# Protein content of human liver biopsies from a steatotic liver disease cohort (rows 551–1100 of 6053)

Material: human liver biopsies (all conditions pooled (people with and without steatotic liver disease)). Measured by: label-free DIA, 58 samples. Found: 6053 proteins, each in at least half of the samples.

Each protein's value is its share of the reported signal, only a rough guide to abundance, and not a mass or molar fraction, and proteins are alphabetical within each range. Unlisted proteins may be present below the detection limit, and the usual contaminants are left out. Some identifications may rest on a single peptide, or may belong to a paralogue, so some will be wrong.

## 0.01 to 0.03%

| gene | description |
| --- | --- |
| A1BG | Alpha-1B-glycoprotein |
| A2M | Alpha-2-macroglobulin |
| AADAT | Kynurenine/alpha-aminoadipate aminotransferase, mitochondrial |
| AARS1 | Alanine--tRNA ligase, cytoplasmic |
| AASS | Alpha-aminoadipic semialdehyde synthase, mitochondrial |
| ACACB | Acetyl-CoA carboxylase 2 |
| ACAD11 | Acyl-CoA dehydrogenase family member 11 |
| ACO2 | Aconitate hydratase, mitochondrial |
| ACOX1 | Peroxisomal acyl-coenzyme A oxidase 1 |
| ACSF2 | Medium-chain acyl-CoA ligase ACSF2, mitochondrial |
| ACSL5 | Long-chain-fatty-acid--CoA ligase 5 |
| ACSM3 | Acyl-coenzyme A synthetase ACSM3, mitochondrial |
| ACSM5 | Acyl-coenzyme A synthetase ACSM5, mitochondrial |
| ACSS2 | Acetyl-coenzyme A synthetase, cytoplasmic |
| ACTA1 | Actin, alpha skeletal muscle |
| ACTR2 | Actin-related protein 2 |
| ADK | Adenosine kinase |
| AFG3L2 | Mitochondrial inner membrane m-AAA protease component AFG3L2 |
| AGXT2 | Alanine--glyoxylate aminotransferase 2, mitochondrial |
| AHNAK | Neuroblast differentiation-associated protein AHNAK |
| AK1 | Adenylate kinase isoenzyme 1 |
| AKR1B10 | Aldo-keto reductase family 1 member B10 |
| AKR1C1 | Aldo-keto reductase family 1 member C1 |
| AKR1C2 | Aldo-keto reductase family 1 member C2 |
| AKR7A2 | Aflatoxin B1 aldehyde reductase member 2 |
| AKR7L | Aflatoxin B1 aldehyde reductase member 4 |
| ALDH1B1 | Aldehyde dehydrogenase X, mitochondrial |
| ALDH3B1 | Aldehyde dehydrogenase family 3 member B1 |
| AMBP | Protein AMBP |
| AMDHD1 | Probable imidazolonepropionase |
| AMT | Aminomethyltransferase, mitochondrial |
| ANKRD26 | Ankyrin repeat domain-containing protein 26 |
| ANP32A | Acidic leucine-rich nuclear phosphoprotein 32 family member A |
| ANPEP | Aminopeptidase N |
| ANXA11 | Annexin A11 |
| ANXA7 | Annexin A7 |
| AOC3 | Amine oxidase [copper-containing] 3 |
| AP2B1 | AP-2 complex subunit beta |
| AP2S1 | AP-2 complex subunit sigma |
| APCS | Serum amyloid P-component |
| APEH | Acylamino-acid-releasing enzyme |
| APEX1 | DNA repair nuclease/redox regulator APEX1 |
| APOD | Apolipoprotein D |
| APOE | Apolipoprotein E |
| APOH | Beta-2-glycoprotein 1 |
| ARCN1 | Coatomer subunit delta |
| ARHGDIA | Rho GDP-dissociation inhibitor 1 |
| ARHGDIB | Rho GDP-dissociation inhibitor 2 |
| ARL6IP1 | ADP-ribosylation factor-like protein 6-interacting protein 1 |
| ARL6IP5 | PRA1 family protein 3 |
| ARPC5 | Actin-related protein 2/3 complex subunit 5 |
| ASAH1 | Acid ceramidase |
| ASGR1 | Asialoglycoprotein receptor 1 |
| ASPDH | Aspartate dehydrogenase domain-containing protein |
| ATG2A | Autophagy-related protein 2 homolog A |
| ATIC | Bifunctional purine biosynthesis protein ATIC |
| ATP1B1 | Sodium/potassium-transporting ATPase subunit beta-1 |
| ATP2A2 | Sarcoplasmic/endoplasmic reticulum calcium ATPase 2 |
| ATP5F1D | ATP synthase F(1) complex subunit delta, mitochondrial |
| ATP5IF1 | ATPase inhibitor, mitochondrial |
| ATP5MC1/ATP5MC3/ATP5MC2 | ATP synthase F(0) complex subunit C1, mitochondrial |
| ATP5ME | ATP synthase F(0) complex subunit e, mitochondrial |
| ATP5MG | ATP synthase F(0) complex subunit g, mitochondrial |
| AUH | Methylglutaconyl-CoA hydratase, mitochondrial |
| BBOX1 | Gamma-butyrobetaine dioxygenase |
| BCKDHB | 2-oxoisovalerate dehydrogenase subunit beta, mitochondrial |
| BGN | Biglycan |
| BPNT1 | 3'(2'),5'-bisphosphate nucleotidase 1 |
| BRAF | Serine/threonine-protein kinase B-raf |
| BROX | BRO1 domain-containing protein BROX |
| BSG | Basigin |
| C1QBP | Complement component 1 Q subcomponent-binding protein, mitochondrial |
| C4BPA | C4b-binding protein alpha chain |
| C8orf82 | UPF0598 protein C8orf82 |
| CALD1 | Caldesmon |
| CAND1 | Cullin-associated NEDD8-dissociated protein 1 |
| CAP1 | Adenylyl cyclase-associated protein 1 |
| CAPN1 | Calpain-1 catalytic subunit |
| CAPNS1 | Calpain small subunit 1 |
| CAPZB | F-actin-capping protein subunit beta |
| CBR4 | 3-oxoacyl-[acyl-carrier-protein] reductase |
| CBS | Cystathionine beta-synthase |
| CCDC83 | Coiled-coil domain-containing protein 83 |
| CCS | Copper chaperone for superoxide dismutase |
| CCT2 | T-complex protein 1 subunit beta |
| CCT4 | T-complex protein 1 subunit delta |
| CCT5 | T-complex protein 1 subunit epsilon |
| CCT6A | T-complex protein 1 subunit zeta |
| CCT6B | T-complex protein 1 subunit zeta-2 |
| CCT7 | T-complex protein 1 subunit eta |
| CD81 | CD81 antigen |
| CDC42 | Cell division control protein 42 homolog |
| CFB | Complement factor B |
| CFH | Complement factor H |
| CHDH | Choline dehydrogenase, mitochondrial |
| CLEC16A | Protein CLEC16A |
| CLEC4M | C-type lectin domain family 4 member M |
| CLIC1 | Chloride intracellular channel protein 1 |
| CLTC | Clathrin heavy chain 1 |
| CLU | Clusterin |
| CLYBL | Citramalyl-CoA lyase, mitochondrial |
| CNPY2 | Protein canopy homolog 2 |
| CNTLN | Centlein |
| COL14A1 | Collagen alpha-1(XIV) chain |
| COL18A1 | Collagen alpha-1(XVIII) chain |
| COL4A1 | Collagen alpha-1(IV) chain |
| COL6A2 | Collagen alpha-2(VI) chain |
| COPB2 | Coatomer subunit beta' |
| COPG1 | Coatomer subunit gamma-1 |
| CORO1A | Coronin-1A |
| CORO1B | Coronin-1B |
| CORO2A | Coronin-2A |
| COTL1 | Coactosin-like protein |
| COX7A2 | Cytochrome c oxidase subunit 7A2, mitochondrial |
| CPOX | Oxygen-dependent coproporphyrinogen-III oxidase, mitochondrial |
| CPT1A | Carnitine O-palmitoyltransferase 1, liver isoform |
| CRAT | Carnitine O-acetyltransferase |
| CRTC3 | CREB-regulated transcription coactivator 3 |
| CRYAA | Alpha-crystallin A chain |
| CST3 | Cystatin-C |
| CSTB | Cystatin-B |
| CTNNB1 | Catenin beta-1 |
| CYB5R1 | NADH-cytochrome b5 reductase 1 |
| CYCS | Cytochrome c |
| CYLD | Ubiquitin carboxyl-terminal hydrolase CYLD |
| CYP27A1 | Sterol 26-hydroxylase, mitochondrial |
| CYP2D6 | Cytochrome P450 2D6 |
| CYP4F2 | Cytochrome P450 4F2 |
| CYP4F3 | Cytochrome P450 4F3 |
| CYP8B1 | 7-alpha-hydroxycholest-4-en-3-one 12-alpha-hydroxylase |
| DAD1 | Dolichyl-diphosphooligosaccharide--protein glycosyltransferase subunit DAD1 |
| DAO | D-amino-acid oxidase |
| DARS1 | Aspartate--tRNA ligase, cytoplasmic |
| DBI | Acyl-CoA-binding protein |
| DBT | Lipoamide acyltransferase component of branched-chain alpha-keto acid dehydrogenase complex, mitochondrial |
| DCN | Decorin |
| DDB1 | DNA damage-binding protein 1 |
| DDT | D-dopachrome decarboxylase |
| DECR2 | Peroxisomal 2,4-dienoyl-CoA reductase [(3E)-enoyl-CoA-producing] |
| DHCR24 | Delta(24)-sterol reductase |
| DHRS4 | Dehydrogenase/reductase SDR family member 4 |
| DHRS7 | Dehydrogenase/reductase SDR family member 7 |
| DHTKD1 | 2-oxoadipate dehydrogenase complex component E1 |
| DHX9 | ATP-dependent RNA helicase A |
| DLC1 | Rho GTPase-activating protein 7 |
| DLD | Dihydrolipoyl dehydrogenase, mitochondrial |
| DLST | Dihydrolipoyllysine-residue succinyltransferase component of 2-oxoglutarate dehydrogenase complex, mitochondrial |
| DNPH1 | 5-hydroxymethyl-dUMP N-hydrolase |
| DPYD | Dihydropyrimidine dehydrogenase [NADP(+)] |
| DPYSL2 | Dihydropyrimidinase-related protein 2 |
| DSP | Desmoplakin |
| ECHDC1 | Ethylmalonyl-CoA decarboxylase |
| EEF1B2 | Elongation factor 1-beta |
| EEF1D | Elongation factor 1-delta |
| EIF2S1 | Eukaryotic translation initiation factor 2 subunit 1 |
| EIF3C | Eukaryotic translation initiation factor 3 subunit C |
| EIF4G1 | Eukaryotic translation initiation factor 4 gamma 1 |
| ELAVL1 | ELAV-like protein 1 |
| EMILIN1 | EMILIN-1 |
| EML4 | Echinoderm microtubule-associated protein-like 4 |
| ENTPD5 | Nucleoside diphosphate phosphatase ENTPD5 |
| EPRS1 | Bifunctional glutamate/proline--tRNA ligase |
| ERLIN2 | Erlin-2 |
| ETHE1 | Persulfide dioxygenase ETHE1, mitochondrial |
| EWSR1 | RNA-binding protein EWS |
| EZR | Ezrin |
| F9 | Coagulation factor IX |
| FAHD1 | Oxaloacetate tautomerase FAHD1, mitochondrial |
| FAM117A | Protein FAM117A |
| FAM162A | Protein FAM162A |
| FARP2 | FERM, ARHGEF and pleckstrin domain-containing protein 2 |
| FDX1 | Adrenodoxin, mitochondrial |
| FDXR | NADPH:adrenodoxin oxidoreductase, mitochondrial |
| FKBP1A | Peptidyl-prolyl cis-trans isomerase FKBP1A |
| FKBP3 | Peptidyl-prolyl cis-trans isomerase FKBP3 |
| FLNA | Filamin-A |
| FSAF1 | 40S small subunit processome assembly factor 1 |
| FSCN1 | Fascin |
| FTH1 | Ferritin heavy chain |
| GAA | Lysosomal alpha-glucosidase |
| GALE | UDP-glucose 4-epimerase |
| GALM | Galactose mutarotase |
| GALT | Galactose-1-phosphate uridylyltransferase |
| GAMT | Guanidinoacetate N-methyltransferase |
| GATD3 | Glutamine amidotransferase-like class 1 domain-containing protein 3, mitochondrial |
| GC | Vitamin D-binding protein |
| GCLC | Glutamate--cysteine ligase catalytic subunit |
| GDA | Guanine deaminase |
| GFUS | GDP-L-fucose synthase |
| GGT5 | Glutathione hydrolase 5 proenzyme |
| GID8 | Glucose-induced degradation protein 8 homolog |
| GIT1 | ARF GTPase-activating protein GIT1 |
| GLDC | Glycine dehydrogenase (decarboxylating), mitochondrial |
| GLOD4 | Glyoxalase domain-containing protein 4 |
| GLUL | Glutamine synthetase |
| GLYATL1 | Glycine N-acyltransferase-like protein 1 |
| GLYCTK | Glycerate kinase |
| GMPPB | Mannose-1-phosphate guanylyltransferase catalytic subunit beta |
| GNAI1 | Guanine nucleotide-binding protein G(i) subunit alpha-1 |
| GNB2 | Guanine nucleotide-binding protein G(I)/G(S)/G(T) subunit beta-2 |
| GNMT | Glycine N-methyltransferase |
| GPT2 | Alanine aminotransferase 2 |
| GPX1 | Glutathione peroxidase 1 |
| GPX4 | Phospholipid hydroperoxide glutathione peroxidase GPX4 |
| GRPEL1 | GrpE protein homolog 1, mitochondrial |
| GSS | Glutathione synthetase |
| GSTA4 | Glutathione S-transferase A4 |
| GSTK1 | Glutathione S-transferase kappa 1 |
| GSTP1 | Glutathione S-transferase P |
| GSTZ1 | Maleylacetoacetate isomerase |
| GTF3C2 | General transcription factor 3C polypeptide 2 |
| GTF3C4 | General transcription factor 3C polypeptide 4 |
| GUSB | Beta-glucuronidase |
| GYS2 | Glycogen [starch] synthase, liver |
| H1-1 | Histone H1.1 |
| H2AC21 | Histone H2A type 2-B |
| HAL | Histidine ammonia-lyase |
| HAS1 | Hyaluronan synthase 1 |
| HDAC7 | Histone deacetylase 7 |
| HDGF | Hepatoma-derived growth factor |
| HDHD3 | Haloacid dehalogenase-like hydrolase domain-containing protein 3 |
| HDLBP | Vigilin |
| HEBP1 | Heme-binding protein 1 |
| HEBP2 | Heme-binding protein 2 |
| HECTD4 | Probable E3 ubiquitin-protein ligase HECTD4 |
| HEXB | Beta-hexosaminidase subunit beta |
| HGD | Homogentisate 1,2-dioxygenase |
| HIBADH | 3-hydroxyisobutyrate dehydrogenase, mitochondrial |
| HLA-C | HLA class I histocompatibility antigen, C alpha chain |
| HMGB1 | High mobility group protein B1 |
| HMGCS1 | Hydroxymethylglutaryl-CoA synthase, cytoplasmic |
| HNRNPA3 | Heterogeneous nuclear ribonucleoprotein A3 |
| HNRNPD | Heterogeneous nuclear ribonucleoprotein D0 |
| HNRNPH1 | Heterogeneous nuclear ribonucleoprotein H |
| HNRNPM | Heterogeneous nuclear ribonucleoprotein M |
| HOGA1 | 4-hydroxy-2-oxoglutarate aldolase, mitochondrial |
| HP1BP3 | Heterochromatin protein 1-binding protein 3 |
| HSD17B10 | 3-hydroxyacyl-CoA dehydrogenase type-2 |
| HSD17B11 | Estradiol 17-beta-dehydrogenase 11 |
| HSD17B12 | Very-long-chain 3-oxoacyl-CoA reductase |
| HSD17B8 | (3R)-3-hydroxyacyl-CoA dehydrogenase |
| HSPA1L | Heat shock 70 kDa protein 1-like |
| HSPA6 | Heat shock 70 kDa protein 6 |
| HSPG2 | Basement membrane-specific heparan sulfate proteoglycan core protein |
| HYOU1 | Hypoxia up-regulated protein 1 |
| IARS2 | Isoleucine--tRNA ligase, mitochondrial |
| IGHG3 | Immunoglobulin heavy constant gamma 3 |
| IGHM | Immunoglobulin heavy constant mu |
| IGHV3-72 | Immunoglobulin heavy variable 3-72 |
| IGHV3-74 | Immunoglobulin heavy variable 3-74 |
| IGKV1D-13/IGKV1-13 | Immunoglobulin kappa variable 1D-13 |
| IGKV2D-29 | Immunoglobulin kappa variable 2D-29 |
| IGKV3D-11/IGKV3-11 | Immunoglobulin kappa variable 3D-11 |
| IGKV3D-20 | Immunoglobulin kappa variable 3D-20 |
| IGLL1 | Immunoglobulin lambda-like polypeptide 1 |
| ILF2 | Interleukin enhancer-binding factor 2 |
| IMMT | MICOS complex subunit MIC60 |
| ITGA1 | Integrin alpha-1 |
| ITGB1 | Integrin beta-1 |
| KHSRP | Far upstream element-binding protein 2 |
| KIAA2013 | Uncharacterized protein KIAA2013 |
| KLKB1 | Plasma kallikrein |
| KMO | Kynurenine 3-monooxygenase |
| KNG1 | Kininogen-1 |
| KYNU | Kynureninase |
| LAMP1 | Lysosome-associated membrane glycoprotein 1 |
| LCP1 | Plastin-2 |
| LGALS4 | Galectin-4 |
| LHPP | Phospholysine phosphohistidine inorganic pyrophosphate phosphatase |
| LMNB1 | Lamin-B1 |
| LMNB2 | Lamin-B2 |
| LNPEP | Leucyl-cystinyl aminopeptidase |
| LONP1 | Lon protease homolog, mitochondrial |
| LPCAT3 | Lysophospholipid acyltransferase 5 |
| LRBA | Lipopolysaccharide-responsive and beige-like anchor protein |
| LRIG1 | Leucine-rich repeats and immunoglobulin-like domains protein 1 |
| LRPPRC | Leucine-rich PPR motif-containing protein, mitochondrial |
| LRRC47 | Leucine-rich repeat-containing protein 47 |
| LSS | Lanosterol synthase |
| LUM | Lumican |
| LYPLA1 | Acyl-protein thioesterase 1 |
| MACROD1 | ADP-ribose glycohydrolase MACROD1 |
| MAP4 | Microtubule-associated protein 4 |
| MAT2B | Methionine adenosyltransferase 2 subunit beta |
| MATR3 | Matrin-3 |
| MBL2 | Mannose-binding protein C |
| MCCC1 | Methylcrotonoyl-CoA carboxylase subunit alpha, mitochondrial |
| MCCC2 | Methylcrotonoyl-CoA carboxylase beta chain, mitochondrial |
| MCUR1 | Mitochondrial calcium uniporter regulator 1 |
| MED12 | Mediator of RNA polymerase II transcription subunit 12 |
| MEN1 | Menin |
| MGST1 | Microsomal glutathione S-transferase 1 |
| MKNK1 | MAP kinase-interacting serine/threonine-protein kinase 1 |
| MLEC | Malectin |
| MMAB | Corrinoid adenosyltransferase MMAB |
| MOGS | Mannosyl-oligosaccharide glucosidase |
| MPC1 | Mitochondrial pyruvate carrier 1 |
| MT-ATP6 | ATP synthase F(0) complex subunit a |
| MTCH2 | Mitochondrial carrier homolog 2 |
| MTDH | Protein LYRIC |
| MTERF3 | Transcription termination factor 3, mitochondrial |
| MTHFS | 5-formyltetrahydrofolate cyclo-ligase |
| MVD | Diphosphomevalonate decarboxylase |
| MYDGF | Myeloid-derived growth factor |
| MYH1 | Myosin-1 |
| MYH10 | Myosin-10 |
| MYL6 | Myosin light polypeptide 6 |
| MYL9 | Myosin regulatory light polypeptide 9 |
| MYO1B | Unconventional myosin-Ib |
| MYO1C | Unconventional myosin-Ic |
| NAMPT | Nicotinamide phosphoribosyltransferase |
| NANS | N-acetylneuraminate-9-phosphate synthase |
| NAPA | Alpha-soluble NSF attachment protein |
| NCBP2AS2 | Protein NCBP2AS2 |
| NDUFA4 | Cytochrome c oxidase subunit NDUFA4 |
| NDUFA9 | NADH dehydrogenase [ubiquinone] 1 alpha subcomplex subunit 9, mitochondrial |
| NDUFB10 | NADH dehydrogenase [ubiquinone] 1 beta subcomplex subunit 10 |
| NDUFB11 | NADH dehydrogenase [ubiquinone] 1 beta subcomplex subunit 11, mitochondrial |
| NDUFS1 | NADH-ubiquinone oxidoreductase 75 kDa subunit, mitochondrial |
| NDUFV1 | NADH dehydrogenase [ubiquinone] flavoprotein 1, mitochondrial |
| NHERF1 | Na(+)/H(+) exchange regulatory cofactor NHE-RF1 |
| NIT1 | Deaminated glutathione amidase |
| NME1 | Nucleoside diphosphate kinase A |
| NNMT | Nicotinamide N-methyltransferase |
| NONO | Non-POU domain-containing octamer-binding protein |
| NPC2 | NPC intracellular cholesterol transporter 2 |
| NPM1 | Nucleophosmin |
| NQO2 | Ribosyldihydronicotinamide dehydrogenase [quinone] |
| NSDHL | Sterol-4-alpha-carboxylate 3-dehydrogenase, decarboxylating |
| NUDT2 | Bis(5'-nucleosyl)-tetraphosphatase [asymmetrical] |
| NUTF2 | Nuclear transport factor 2 |
| OCIAD1 | OCIA domain-containing protein 1 |
| OCIAD2 | OCIA domain-containing protein 2 |
| OGDH | 2-oxoglutarate dehydrogenase complex component E1 |
| OSTC | Oligosaccharyltransferase complex subunit OSTC |
| PA2G4 | Proliferation-associated protein 2G4 |
| PAH | Phenylalanine-4-hydroxylase |
| PAICS | Bifunctional phosphoribosylaminoimidazole carboxylase/phosphoribosylaminoimidazole succinocarboxamide synthetase |
| PCBD2 | Pterin-4-alpha-carbinolamine dehydratase 2 |
| PCBP2 | Poly(rC)-binding protein 2 |
| PCCA | Propionyl-CoA carboxylase alpha chain, mitochondrial |
| PCIF1 | mRNA (2'-O-methyladenosine-N(6)-)-methyltransferase |
| PCK1 | Phosphoenolpyruvate carboxykinase, cytosolic [GTP] |
| PCMT1 | Protein-L-isoaspartate(D-aspartate) O-methyltransferase |
| PCYOX1 | Prenylcysteine oxidase 1 |
| PCYT2 | Ethanolamine-phosphate cytidylyltransferase |
| PDCD6IP | Programmed cell death 6-interacting protein |
| PDHA1 | Pyruvate dehydrogenase E1 component subunit alpha, somatic form, mitochondrial |
| PDIA5 | Protein disulfide-isomerase A5 |
| PDLIM1 | PDZ and LIM domain protein 1 |
| PDLIM5 | PDZ and LIM domain protein 5 |
| PDZK1 | Na(+)/H(+) exchange regulatory cofactor NHE-RF3 |
| PEPD | Xaa-Pro dipeptidase |
| PGAM1 | Phosphoglycerate mutase 1 |
| PGLS | 6-phosphogluconolactonase |
| PHYH | Phytanoyl-CoA dioxygenase, peroxisomal |
| PHYHIP | Phytanoyl-CoA hydroxylase-interacting protein |
| PIGO | GPI ethanolamine phosphate transferase 3, catalytic subunit |
| PIK3CB | Phosphatidylinositol 4,5-bisphosphate 3-kinase catalytic subunit beta isoform |
| PKM | Pyruvate kinase PKM |
| PLEC | Plectin |
| PLG | Plasminogen |
| PLIN2 | Perilipin-2 |
| PLPBP | Pyridoxal phosphate homeostasis protein |
| PNP | Purine nucleoside phosphorylase |
| PNPO | Pyridoxine-5'-phosphate oxidase |
| POLR2A | DNA-directed RNA polymerase II subunit RPB1 |
| PON3 | Serum paraoxonase/lactonase 3 |
| PPA2 | Inorganic pyrophosphatase 2, mitochondrial |
| PPIAL4C | Peptidyl-prolyl cis-trans isomerase A-like 4C |
| PPP1R21 | Protein phosphatase 1 regulatory subunit 21 |
| PPP2CA | Serine/threonine-protein phosphatase 2A catalytic subunit alpha isoform |
| PPP2R1A | Serine/threonine-protein phosphatase 2A 65 kDa regulatory subunit A alpha isoform |
| PRDX4 | Peroxiredoxin-4 |
| PRKAA1 | 5'-AMP-activated protein kinase catalytic subunit alpha-1 |
| PRKACB | cAMP-dependent protein kinase catalytic subunit beta |
| PRODH2 | Hydroxyproline dehydrogenase |
| PRXL2A | Peroxiredoxin-like 2A |
| PSMA1 | Proteasome subunit alpha type-1 |
| PSMA3 | Proteasome subunit alpha type-3 |
| PSMA4 | Proteasome subunit alpha type-4 |
| PSMA5 | Proteasome subunit alpha type-5 |
| PSMA6 | Proteasome subunit alpha type-6 |
| PSMB4 | Proteasome subunit beta type-4 |
| PSMB7 | Proteasome subunit beta type-7 |
| PSMB8 | Proteasome subunit beta type-8 |
| PSMC1 | 26S proteasome regulatory subunit 4 |
| PSMC2 | 26S proteasome regulatory subunit 7 |
| PSMD14 | 26S proteasome non-ATPase regulatory subunit 14 |
| PSME2 | Proteasome activator complex subunit 2 |
| PTBP1 | Polypyrimidine tract-binding protein 1 |
| PTGES3 | Prostaglandin E synthase 3 |
| PXMP2 | Peroxisomal membrane protein 2 |
| PYGB | Glycogen phosphorylase, brain form |
| PYGM | Glycogen phosphorylase, muscle form |
| QPRT | Nicotinate-nucleotide pyrophosphorylase [carboxylating] |
| RAB14 | Ras-related protein Rab-14 |
| RAB1B | Ras-related protein Rab-1B |
| RAB2A | Ras-related protein Rab-2A |
| RAC1 | Ras-related C3 botulinum toxin substrate 1 |
| RAD23B | UV excision repair protein RAD23 homolog B |
| RANBP1 | Ran-specific GTPase-activating protein |
| RAP1A | Ras-related protein Rap-1A |
| RARS1 | Arginine--tRNA ligase, cytoplasmic |
| RBBP6 | E3 ubiquitin-protein ligase RBBP6 |
| RBKS | Ribokinase |
| RBMX | RNA-binding motif protein, X chromosome |
| RBP4 | Retinol-binding protein 4 |
| RBP5 | Retinol-binding protein 5 |
| RGN | Regucalcin |
| RNH1 | Ribonuclease inhibitor |
| RNPEP | Aminopeptidase B |
| RNPEPL1 | Aminopeptidase RNPEPL1 |
| RPL10 | Large ribosomal subunit protein uL16 |
| RPL17 | Large ribosomal subunit protein uL22 |
| RPL21 | Large ribosomal subunit protein eL21 |
| RPL23A | Large ribosomal subunit protein uL23 |
| RPL24 | Large ribosomal subunit protein eL24 |
| RPL32 | Large ribosomal subunit protein eL32 |
| RPL34 | Large ribosomal subunit protein eL34 |
| RPL35 | Large ribosomal subunit protein uL29 |
| RPL35A | Large ribosomal subunit protein eL33 |
| RPL36A | Large ribosomal subunit protein eL42 |
| RPL38 | Large ribosomal subunit protein eL38 |
| RPL5 | Large ribosomal subunit protein uL18 |
| RPL9 | Large ribosomal subunit protein uL6 |
| RPN2 | Dolichyl-diphosphooligosaccharide--protein glycosyltransferase subunit 2 |
| RPS10 | Small ribosomal subunit protein eS10 |
| RPS13 | Small ribosomal subunit protein uS15 |
| RPS15A | Small ribosomal subunit protein uS8 |
| RPS17 | Small ribosomal subunit protein eS17 |
| RPS19 | Small ribosomal subunit protein eS19 |
| RPS21 | Small ribosomal subunit protein eS21 |
| RPS26 | Small ribosomal subunit protein eS26 |
| RPS27 | Small ribosomal subunit protein eS27 |
| RPS28 | Small ribosomal subunit protein eS28 |
| RPS4Y1 | Small ribosomal subunit protein eS4, Y isoform 1 |
| RPS7 | Small ribosomal subunit protein eS7 |
| RSBN1L | Lysine-specific demethylase RSBN1L |
| RTN4 | Reticulon-4 |
| S100A11 | Protein S100-A11 |
| SACM1L | Phosphatidylinositol-3-phosphatase SAC1 |
| SAR1A | Small COPII coat GTPase SAR1A |
| SARDH | Sarcosine dehydrogenase, mitochondrial |
| SARS1 | Serine--tRNA ligase, cytoplasmic |
| SAT2 | Thialysine N-epsilon-acetyltransferase |
| SCARB1 | Scavenger receptor class B member 1 |
| SEC13 | Protein SEC13 homolog |
| SEC14L2 | SEC14-like protein 2 |
| SEC23A | Protein transport protein Sec23A |
| SEC61A1 | Protein transport protein Sec61 subunit alpha isoform 1 |
| SEC61B | Protein transport protein Sec61 subunit beta |
| SEPTIN9 | Septin-9 |
| SERPINC1 | Antithrombin-III |
| SFPQ | Splicing factor, proline- and glutamine-rich |
| SH2D4A | SH2 domain-containing protein 4A |
| SLC25A11 | Mitochondrial 2-oxoglutarate/malate carrier protein |
| SLC25A12 | Electrogenic aspartate/glutamate antiporter SLC25A12, mitochondrial |
| SLC25A15 | Mitochondrial ornithine transporter 1 |
| SLC25A18 | Mitochondrial glutamate carrier 2 |
| SLC25A3 | Solute carrier family 25 member 3 |
| SLC25A4 | ADP/ATP translocase 1 |
| SLC37A4 | Glucose-6-phosphate exchanger SLC37A4 |
| SNRPD3 | Small nuclear ribonucleoprotein Sm D3 |
| SNRPE | Small nuclear ribonucleoprotein E |
| SNX2 | Sorting nexin-2 |
| SNX3 | Sorting nexin-3 |
| SORBS2 | Sorbin and SH3 domain-containing protein 2 |
| SPCS2 | Signal peptidase complex subunit 2 |
| SPR | Sepiapterin reductase |
| SRSF2 | Serine/arginine-rich splicing factor 2 |
| SRSF6 | Serine/arginine-rich splicing factor 6 |
| SRSF7 | Serine/arginine-rich splicing factor 7 |
| SSBP1 | Single-stranded DNA-binding protein, mitochondrial |
| SSR3 | Translocon-associated protein subunit gamma |
| SSR4 | Translocon-associated protein subunit delta |
| ST13 | Hsc70-interacting protein |
| STARD10 | START domain-containing protein 10 |
| STEAP3 | Metalloreductase STEAP3 |
| STIP1 | Stress-induced-phosphoprotein 1 |
| STOM | Stomatin |
| STOML2 | Stomatin-like protein 2, mitochondrial |
| STT3A | Dolichyl-diphosphooligosaccharide--protein glycosyltransferase subunit STT3A |
| STXBP5 | Syntaxin-binding protein 5 |
| SUB1 | Activated RNA polymerase II transcriptional coactivator p15 |
| SUCLG1 | Succinate--CoA ligase [ADP/GDP-forming] subunit alpha, mitochondrial |
| SULT2A1 | Sulfotransferase 2A1 |
| SUMO3 | Small ubiquitin-related modifier 3 |
| SUOX | Sulfite oxidase, mitochondrial |
| SURF4 | Surfeit locus protein 4 |
| SYPL1 | Synaptophysin-like protein 1 |
| TAF15 | TATA-binding protein-associated factor 2N |
| TAF9B | Transcription initiation factor TFIID subunit 9B |
| TAGLN2 | Transgelin-2 |
| TAPT1 | Transmembrane anterior posterior transformation protein 1 homolog |
| TARBP1 | tRNA (guanosine(18)-2'-O)-methyltransferase TARBP1 |
| TBCA | Tubulin-specific chaperone A |
| TCP1 | T-complex protein 1 subunit alpha |
| TECR | Very-long-chain enoyl-CoA reductase |
| TFG | Protein TFG |
| TGFBI | Transforming growth factor-beta-induced protein ig-h3 |
| TGFBR3 | Transforming growth factor beta receptor type 3 |
| TLN1 | Talin-1 |
| TMCC3 | Transmembrane and coiled-coil domain protein 3 |
| TMED10 | Transmembrane emp24 domain-containing protein 10 |
| TMED5 | Transmembrane emp24 domain-containing protein 5 |
| TMEM205 | Transmembrane protein 205 |
| TMEM97 | Sigma intracellular receptor 2 |
| TMPO | Lamina-associated polypeptide 2, isoform alpha |
| TMT1B | Thiol S-methyltransferase TMT1B |
| TMX1 | Thioredoxin-related transmembrane protein 1 |
| TPP1 | Tripeptidyl-peptidase 1 |
| TPT1 | Translationally-controlled tumor protein |
| TTC36 | Tetratricopeptide repeat protein 36 |
| TTC38 | Tetratricopeptide repeat protein 38 |
| TTN | Titin |
| TTR | Transthyretin |
| TUBA1A | Tubulin alpha-1A chain |
| TUBA4A | Tubulin alpha-4A chain |
| TUBB1 | Tubulin beta-1 chain |
| TUBB3 | Tubulin beta-3 chain |
| TXNDC17 | Thioredoxin domain-containing protein 17 |
| TXNL1 | Thioredoxin-like protein 1 |
| TXNRD2 | Thioredoxin reductase 2, mitochondrial |
| UBA1 | Ubiquitin-like modifier-activating enzyme 1 |
| UBE2N | Ubiquitin-conjugating enzyme E2 N |
| UBR2 | E3 ubiquitin-protein ligase UBR2 |
| UBR3 | E3 ubiquitin-protein ligase UBR3 |
| UGT1A4 | UDP-glucuronosyltransferase 1A4 |
| UGT2A3 | UDP-glucuronosyltransferase 2A3 |
| UGT2B11 | UDP-glucuronosyltransferase 2B11 |
| UPB1 | Beta-ureidopropionase |
| UQCRFS1 | Cytochrome b-c1 complex subunit Rieske, mitochondrial |
| USP5 | Ubiquitin carboxyl-terminal hydrolase 5 |
| UXT | Protein UXT |
| VAPA | Vesicle-associated membrane protein-associated protein A |
| VAT1 | Synaptic vesicle membrane protein VAT-1 homolog |
| VCL | Vinculin |
| VCP | Transitional endoplasmic reticulum ATPase |
| VKORC1 | Vitamin K epoxide reductase complex subunit 1 |
| VPS35 | Vacuolar protein sorting-associated protein 35 |
| VRK3 | Serine/threonine-protein kinase VRK3 |
| VTN | Vitronectin |
| XDH | Xanthine dehydrogenase/oxidase |
| XRCC5 | X-ray repair cross-complementing protein 5 |
| XRCC6 | X-ray repair cross-complementing protein 6 |
| YWHAB | 14-3-3 protein beta/alpha |
| YWHAG | 14-3-3 protein gamma |
| YWHAZ | 14-3-3 protein zeta/delta |
| ZNF292 | Zinc finger protein 292 |